== Uncharacterized protein (C4B63_4g269) in Trypanosoma cruzi [A0A2V2W0M6] ==

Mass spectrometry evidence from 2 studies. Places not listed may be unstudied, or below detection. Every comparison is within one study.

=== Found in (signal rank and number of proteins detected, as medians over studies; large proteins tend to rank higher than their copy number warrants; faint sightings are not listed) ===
trypomastigotes	#590 of 2300 (1 study)
cultured cells	#1000 of 3200 (1 study)
cultured cells (Trypanosoma cruzi with Rattus norvegicus)	#1600 of 3100 (1 study)

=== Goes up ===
metacyclic trypomastigotes vs epimastigotes [Trypanosoma cruzi Sylvio X10 metacyclic trypomastigotes purified from culture vs Trypanosoma cruzi Sylvio X10 epimastigotes from axenic culture]: 4.2× (n=4)
cell-derived trypomastigotes vs epimastigotes [Trypanosoma cruzi Sylvio X10 cell culture-derived trypomastigotes from infected H9-C2 cardiomyocyte cultures vs Trypanosoma cruzi Sylvio X10 epimastigotes from axenic culture]: 5.7× (n=4)